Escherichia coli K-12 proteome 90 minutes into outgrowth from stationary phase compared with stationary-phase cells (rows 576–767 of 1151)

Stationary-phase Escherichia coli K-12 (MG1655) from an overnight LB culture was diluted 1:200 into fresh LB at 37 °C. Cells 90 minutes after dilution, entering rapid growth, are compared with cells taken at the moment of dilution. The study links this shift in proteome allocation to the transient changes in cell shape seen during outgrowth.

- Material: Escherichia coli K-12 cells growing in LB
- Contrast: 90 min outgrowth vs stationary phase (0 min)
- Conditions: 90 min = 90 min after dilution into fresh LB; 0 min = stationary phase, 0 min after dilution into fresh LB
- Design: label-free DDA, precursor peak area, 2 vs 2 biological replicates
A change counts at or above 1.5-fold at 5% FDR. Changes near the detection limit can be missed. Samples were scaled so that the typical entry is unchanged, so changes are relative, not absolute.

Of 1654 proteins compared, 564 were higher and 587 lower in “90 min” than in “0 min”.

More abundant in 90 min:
- waaP (Lipopolysaccharide core heptose(I) kinase WaaP) [P25741]	3.5×, 2/2 agree
- mukF (Chromosome partition protein MukF) [P60293]	3.4×, 2/2 agree
- cohE (Prophage repressor CohE) [P75974]	3.4×, 2/2 agree
- rpsU (Small ribosomal subunit protein bS21) [P68679]	3.4×, 2/2 agree
- bsmA (Lipoprotein BsmA) [P39297]	3.4×, 2/2 agree
- rsmD (Ribosomal RNA small subunit methyltransferase D) [P0ADX9]	3.4×, 2/2 agree
- yhbY (RNA-binding protein YhbY) [P0AGK4]	3.4×, 2/2 agree
- yfgM (Ancillary SecYEG translocon subunit) [P76576]	3.4×, 2/2 agree
- lpoA (Penicillin-binding protein activator LpoA) [P45464]	3.4×, 2/2 agree
- eptC (Phosphoethanolamine transferase EptC) [P0CB39]	3.4×, 2/2 agree
- dnaX (DNA polymerase III subunit tau) [P06710]	3.4×, 2/2 agree
- fadR (Fatty acid metabolism regulator protein) [P0A8V6]	3.4×, 2/2 agree
- queE (7-carboxy-7-deazaguanine synthase) [P64554]	3.3×, 2/2 agree
- rnc (Ribonuclease 3) [P0A7Y0]	3.3×, 2/2 agree
- erpA (Iron-sulfur cluster insertion protein ErpA) [P0ACC3]	3.3×, 2/2 agree
- yjgM (Uncharacterized N-acetyltransferase YjgM) [P39337]	3.3×, 2/2 agree
- rfbB (dTDP-glucose 4,6-dehydratase 1) [P37759]	3.3×, 2/2 agree
- rpsS (Small ribosomal subunit protein uS19) [P0A7U3]	3.3×, 2/2 agree
- carB (Carbamoyl phosphate synthase large chain) [P00968]	3.3×, 2/2 agree
- hemL (Glutamate-1-semialdehyde 2,1-aminomutase) [P23893]	3.3×, 2/2 agree
- fabH (Beta-ketoacyl-[acyl-carrier-protein] synthase III) [P0A6R0]	3.3×, 2/2 agree
- tyrA (T-protein) [P07023]	3.3×, 2/2 agree
- nanR (HTH-type transcriptional repressor NanR) [P0A8W0]	3.2×, 2/2 agree
- ptsN (Nitrogen regulatory protein) [P69829]	3.2×, 2/2 agree
- tcdA (tRNA threonylcarbamoyladenosine dehydratase) [Q46927]	3.2×, 2/2 agree
- rpoZ (DNA-directed RNA polymerase subunit omega) [P0A800]	3.2×, 2/2 agree
- rplR (Large ribosomal subunit protein uL18) [P0C018]	3.2×, 2/2 agree
- rlmB (23S rRNA (guanosine-2'-O-)-methyltransferase RlmB) [P63177]	3.2×, 2/2 agree
- fdx (2Fe-2S ferredoxin) [P0A9R4]	3.2×, 2/2 agree
- zapE (Cell division protein ZapE) [P64612]	3.1×, 2/2 agree
- guaB (Inosine-5'-monophosphate dehydrogenase) [P0ADG7]	3.1×, 2/2 agree
- folM (Dihydromonapterin reductase) [P0AFS3]	3.1×, 2/2 agree
- mrcB (Penicillin-binding protein 1B) [P02919]	3.1×, 2/2 agree
- parC (DNA topoisomerase 4 subunit A) [P0AFI2]	3.1×, 2/2 agree
- rsmB (Ribosomal RNA small subunit methyltransferase B) [P36929]	3.1×, 2/2 agree
- yidC (Membrane protein insertase YidC) [P25714]	3.1×, 2/2 agree
- rcsD (Phosphotransferase RcsD) [P39838]	3.1×, 2/2 agree
- rseA (Anti-sigma-E factor RseA) [P0AFX7]	3.1×, 2/2 agree
- selD (Selenide, water dikinase) [P16456]	3×, 2/2 agree
- dnaG (DNA primase) [P0ABS5]	3×, 2/2 agree
- yjjX (Inosine/xanthosine triphosphatase) [P39411]	3×, 2/2 agree
- wzzB (Chain length determinant protein) [P76372]	3×, 2/2 agree
- nusB (Transcription antitermination protein NusB) [P0A780]	3×, 2/2 agree
- rbfA (30S ribosome-binding factor) [P0A7G2]	3×, 2/2 agree
- folD (Bifunctional protein FolD) [P24186]	3×, 2/2 agree
- yeeN (Probable transcriptional regulatory protein YeeN) [P0A8A2]	3×, 2/2 agree
- fruK (1-phosphofructokinase) [P0AEW9]	3×, 2/2 agree
- rpsD (Small ribosomal subunit protein uS4) [P0A7V8]	3×, 2/2 agree
- yjjA (Uncharacterized protein YjjA) [P18390]	3×, 2/2 agree
- ybcJ (Putative RNA-binding protein YbcJ) [P0AAS7]	2.9×, 2/2 agree
- tig (Trigger factor) [P0A850]	2.9×, 2/2 agree
- cpoB (Cell division coordinator CpoB) [P45955]	2.9×, 2/2 agree
- trhP (tRNA hydroxylation protein P) [P76403]	2.9×, 2/2 agree
- mdoH (Glucans biosynthesis glucosyltransferase H) [P62517]	2.9×, 2/2 agree
- gyrA (DNA gyrase subunit A) [P0AES4]	2.9×, 2/2 agree
- yeiR (Zinc chaperone YeiR) [P33030]	2.9×, 2/2 agree
- grxD (Glutaredoxin 4) [P0AC69]	2.9×, 2/2 agree
- rpsM (Small ribosomal subunit protein uS13) [P0A7S9]	2.9×, 2/2 agree
- rpoN (RNA polymerase sigma-54 factor) [P24255]	2.9×, 2/2 agree
- trpS (Tryptophan--tRNA ligase) [P00954]	2.8×, 2/2 agree
- accD (Acetyl-coenzyme A carboxylase carboxyl transferase subunit beta) [P0A9Q5]	2.8×, 2/2 agree
- ychF (Ribosome-binding ATPase YchF) [P0ABU2]	2.8×, 2/2 agree
- nusG (Transcription termination/antitermination protein NusG) [P0AFG0]	2.8×, 2/2 agree
- rplV (Large ribosomal subunit protein uL22) [P61175]	2.8×, 2/2 agree
- eutM (Bacterial microcompartment shell protein EutM) [P0ABF4]	2.8×, 2/2 agree
- rpmE (Large ribosomal subunit protein bL31) [P0A7M9]	2.8×, 2/2 agree
- ulaR (HTH-type transcriptional regulator UlaR) [P0A9W0]	2.8×, 2/2 agree
- dsbC (Thiol:disulfide interchange protein DsbC) [P0AEG6]	2.8×, 2/2 agree
- purU (Formyltetrahydrofolate deformylase) [P37051]	2.8×, 2/2 agree
- rseP (Regulator of sigma-E protease RseP) [P0AEH1]	2.8×, 2/2 agree
- yhjJ (Protein YhjJ) [P37648]	2.8×, 2/2 agree
- ybjS (Uncharacterized protein YbjS) [P75821]	2.7×, 2/2 agree
- acrA (Multidrug efflux pump subunit AcrA) [P0AE06]	2.7×, 2/2 agree
- prs (Ribose-phosphate pyrophosphokinase) [P0A717]	2.7×, 2/2 agree
- ffh (Signal recognition particle protein) [P0AGD7]	2.7×, 2/2 agree
- fabF (3-oxoacyl-[acyl-carrier-protein] synthase 2) [P0AAI5]	2.7×, 2/2 agree
- dnaB (Replicative DNA helicase DnaB) [P0ACB0]	2.7×, 2/2 agree
- pyrC (Dihydroorotase) [P05020]	2.7×, 2/2 agree
- folC (Dihydrofolate synthase/folylpolyglutamate synthase) [P08192]	2.7×, 2/2 agree
- folA (Dihydrofolate reductase) [P0ABQ4]	2.7×, 2/2 agree
- yidA (Sugar phosphatase YidA) [P0A8Y5]	2.7×, 2/2 agree
- avtA (Valine--pyruvate aminotransferase) [P09053]	2.7×, 2/2 agree
- yeiP (Elongation factor P-like protein) [P0A6N8]	2.7×, 2/2 agree
- lolD (Lipoprotein-releasing system ATP-binding protein LolD) [P75957]	2.7×, 2/2 agree
- ilvE (Branched-chain-amino-acid aminotransferase) [P0AB80]	2.7×, 2/2 agree
- ansA (L-asparaginase 1) [P0A962]	2.7×, 2/2 agree
- dxs (1-deoxy-D-xylulose-5-phosphate synthase) [P77488]	2.6×, 2/2 agree
- rpsF (Small ribosomal subunit protein bS6) [P02358]	2.6×, 2/2 agree
- lptC (Lipopolysaccharide export system protein LptC) [P0ADV9]	2.6×, 2/2 agree
- mnmC (tRNA 5-methylaminomethyl-2-thiouridine biosynthesis bifunctional protein MnmC) [P77182]	2.6×, 2/2 agree
- folX (Dihydroneopterin triphosphate 2'-epimerase) [P0AC19]	2.6×, 2/2 agree
- ppiD (Periplasmic chaperone PpiD) [P0ADY1]	2.6×, 2/2 agree
- ribE (6,7-dimethyl-8-ribityllumazine synthase) [P61714]	2.6×, 2/2 agree
- ybbO (Uncharacterized oxidoreductase YbbO) [P0AFP4]	2.6×, 2/2 agree
- recC (RecBCD enzyme subunit RecC) [P07648]	2.6×, 2/2 agree
- ybiS (Probable L,D-transpeptidase YbiS) [P0AAX8]	2.6×, 2/2 agree

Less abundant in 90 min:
- thiL (Thiamine-monophosphate kinase) [P0AGG0]	3.7×, 2/2 agree
- tar (Methyl-accepting chemotaxis protein II) [P07017]	3.7×, 2/2 agree
- yceB (Uncharacterized lipoprotein YceB) [P0AB26]	3.6×, 2/2 agree
- rsfS (Ribosomal silencing factor RsfS) [P0AAT6]	3.6×, 2/2 agree
- cbpA (Curved DNA-binding protein) [P36659]	3.6×, 2/2 agree
- ahr (Aldehyde reductase Ahr) [P27250]	3.6×, 2/2 agree
- cueO (Multicopper oxidase CueO) [P36649]	3.6×, 2/2 agree
- mglA (Galactose/methyl galactoside import ATP-binding protein MglA) [P0AAG8]	3.5×, 2/2 agree
- lpoB (Penicillin-binding protein activator LpoB) [P0AB38]	3.5×, 2/2 agree
- yjbD (Uncharacterized protein YjbD) [P32685]	3.5×, 2/2 agree
- yqhD (NADPH-dependent aldehyde reductase YqhD) [Q46856]	3.5×, 2/2 agree
- ybgI (GTP cyclohydrolase 1 type 2 homolog) [P0AFP6]	3.5×, 2/2 agree
- preT (NAD-dependent dihydropyrimidine dehydrogenase subunit PreT) [P76440]	3.5×, 2/2 agree
- tdh (L-threonine 3-dehydrogenase) [P07913]	3.5×, 2/2 agree
- hsdR (Type I restriction enzyme EcoKI endonuclease subunit) [P08956]	3.5×, 2/2 agree
- nagD (Ribonucleotide monophosphatase NagD) [P0AF24]	3.5×, 2/2 agree
- lysU (Lysine--tRNA ligase, heat inducible) [P0A8N5]	3.5×, 2/2 agree
- rihA (Pyrimidine-specific ribonucleoside hydrolase RihA) [P41409]	3.5×, 2/2 agree
- gmhB (D-glycero-beta-D-manno-heptose-1,7-bisphosphate 7-phosphatase) [P63228]	3.4×, 2/2 agree
- cydA (Cytochrome bd-I ubiquinol oxidase subunit 1) [P0ABJ9]	3.4×, 2/2 agree
- pgi (Glucose-6-phosphate isomerase) [P0A6T1]	3.4×, 2/2 agree
- yniB (Uncharacterized protein YniB) [P76208]	3.4×, 2/2 agree
- yajO (1-deoxyxylulose-5-phosphate synthase YajO) [P77735]	3.4×, 2/2 agree
- yejK (Nucleoid-associated protein YejK) [P33920]	3.4×, 2/2 agree
- xylF (D-xylose-binding periplasmic protein) [P37387]	3.4×, 2/2 agree
- fldA (Flavodoxin 1) [P61949]	3.4×, 2/2 agree
- ynjB (Protein YnjB) [P76223]	3.4×, 2/2 agree
- eco (Ecotin) [P23827]	3.4×, 2/2 agree
- cdd (Cytidine deaminase) [P0ABF6]	3.4×, 2/2 agree
- infA (Translation initiation factor IF-1) [P69222]	3.4×, 2/2 agree
- gldA (Glycerol dehydrogenase) [P0A9S5]	3.4×, 2/2 agree
- glnH (Glutamine-binding periplasmic protein) [P0AEQ3]	3.3×, 2/2 agree
- ygfZ (tRNA-modifying protein YgfZ) [P0ADE8]	3.3×, 2/2 agree
- uxuA (Mannonate dehydratase) [P24215]	3.3×, 2/2 agree
- uidA (Beta-glucuronidase) [P05804]	3.3×, 2/2 agree
- gatD (Galactitol 1-phosphate 5-dehydrogenase) [P0A9S3]	3.3×, 2/2 agree
- yiiM (Protein YiiM) [P32157]	3.3×, 2/2 agree
- argP (HTH-type transcriptional regulator ArgP) [P0A8S1]	3.3×, 2/2 agree
- ycgB (Uncharacterized protein YcgB) [P29013]	3.3×, 2/2 agree
- ynfF (Probable dimethyl sulfoxide reductase chain YnfF) [P77783]	3.3×, 2/2 agree
- deoB (Phosphopentomutase) [P0A6K6]	3.3×, 2/2 agree
- dacC (D-alanyl-D-alanine carboxypeptidase DacC) [P08506]	3.2×, 2/2 agree
- glcB (Malate synthase G) [P37330]	3.2×, 2/2 agree
- mlrA (HTH-type transcriptional regulator MlrA) [P33358]	3.2×, 2/2 agree
- menB (1,4-dihydroxy-2-naphthoyl-CoA synthase) [P0ABU0]	3.2×, 2/2 agree
- yciN (Protein YciN) [P0AB61]	3.2×, 2/2 agree
- hdhA (7alpha-hydroxysteroid dehydrogenase) [P0AET8]	3.2×, 2/2 agree
- hemB (Delta-aminolevulinic acid dehydratase) [P0ACB2]	3.2×, 2/2 agree
- maeB (NADP-dependent malic enzyme) [P76558]	3.2×, 2/2 agree
- aroD (3-dehydroquinate dehydratase) [P05194]	3.2×, 2/2 agree
- pykA (Pyruvate kinase II) [P21599]	3.1×, 2/2 agree
- acuI (Probable acrylyl-CoA reductase AcuI) [P26646]	3.1×, 2/2 agree
- sseA (3-mercaptopyruvate sulfurtransferase) [P31142]	3.1×, 2/2 agree
- ybjQ (UPF0145 protein YbjQ) [P0A8C1]	3.1×, 2/2 agree
- srlE (PTS system glucitol/sorbitol-specific EIIB component) [P56580]	3.1×, 2/2 agree
- ydcJ (2-oxoadipate dioxygenase/decarboxylase) [P76097]	3.1×, 2/2 agree
- nagB (Glucosamine-6-phosphate deaminase) [P0A759]	3.1×, 2/2 agree
- yodD (Uncharacterized protein YodD) [P64519]	3.1×, 2/2 agree
- zipA (Cell division protein ZipA) [P77173]	3.1×, 2/2 agree
- prkB (Probable phosphoribulokinase) [P0AEX5]	3.1×, 2/2 agree
- ihfB (Integration host factor subunit beta) [P0A6Y1]	3.1×, 2/2 agree
- glk (Glucokinase) [P0A6V8]	3.1×, 2/2 agree
- pflB (Formate acetyltransferase 1) [P09373]	3.1×, 2/2 agree
- yffS (Uncharacterized protein YffS) [P76550]	3.1×, 2/2 agree
- yjbQ (UPF0047 protein YjbQ) [P0AF48]	3×, 2/2 agree
- aspA (Aspartate ammonia-lyase) [P0AC38]	3×, 2/2 agree
- dmlA (D-malate dehydrogenase [decarboxylating]) [P76251]	3×, 2/2 agree
- nagK (N-acetyl-D-glucosamine kinase) [P75959]	3×, 2/2 agree
- adhE (Bifunctional aldehyde-alcohol dehydrogenase AdhE) [P0A9Q7]	3×, 2/2 agree
- asnB (Asparagine synthetase B [glutamine-hydrolyzing]) [P22106]	3×, 2/2 agree
- ybiB (Uncharacterized protein YbiB) [P30177]	3×, 2/2 agree
- yahO (Uncharacterized protein YahO) [P75694]	3×, 2/2 agree
- glnD (Bifunctional uridylyltransferase/uridylyl-removing enzyme) [P27249]	3×, 2/2 agree
- ybeL (Uncharacterized protein YbeL) [P0AAT9]	3×, 2/2 agree
- agp (Glucose-1-phosphatase) [P19926]	2.9×, 2/2 agree
- chaB (Putative cation transport regulator ChaB) [P0AE63]	2.9×, 2/2 agree
- ytfJ (Uncharacterized protein YtfJ) [P39187]	2.9×, 2/2 agree
- pepP (Xaa-Pro aminopeptidase) [P15034]	2.9×, 2/2 agree
- ydcS (Bifunctional polyhydroxybutyrate synthase / ABC transporter periplasmic binding protein) [P76108]	2.9×, 2/2 agree
- gadC (Glutamate/gamma-aminobutyrate antiporter) [P63235]	2.9×, 2/2 agree
- modA (Molybdate-binding protein ModA) [P37329]	2.9×, 2/2 agree
- folP (Dihydropteroate synthase) [P0AC13]	2.9×, 2/2 agree
- speB (Agmatinase) [P60651]	2.9×, 2/2 agree
- hybC (Hydrogenase-2 large chain) [P0ACE0]	2.9×, 2/2 agree
- rbsB (Ribose import binding protein RbsB) [P02925]	2.9×, 2/2 agree
- ushA (Protein UshA) [P07024]	2.9×, 2/2 agree
- pgl (6-phosphogluconolactonase) [P52697]	2.9×, 2/2 agree
- slyD (FKBP-type peptidyl-prolyl cis-trans isomerase SlyD) [P0A9K9]	2.9×, 2/2 agree
- ygdI (Uncharacterized lipoprotein YgdI) [P65292]	2.9×, 2/2 agree
- glpK (Glycerol kinase) [P0A6F3]	2.8×, 2/2 agree
- treC (Trehalose-6-phosphate hydrolase) [P28904]	2.8×, 2/2 agree
- galT (Galactose-1-phosphate uridylyltransferase) [P09148]	2.8×, 2/2 agree
- nikA (Nickel-binding periplasmic protein) [P33590]	2.8×, 2/2 agree
- rnk (Regulator of nucleoside diphosphate kinase) [P0AFW4]	2.8×, 2/2 agree
- yeaH (UPF0229 protein YeaH) [P76235]	2.8×, 2/2 agree
- glpD (Aerobic glycerol-3-phosphate dehydrogenase) [P13035]	2.8×, 2/2 agree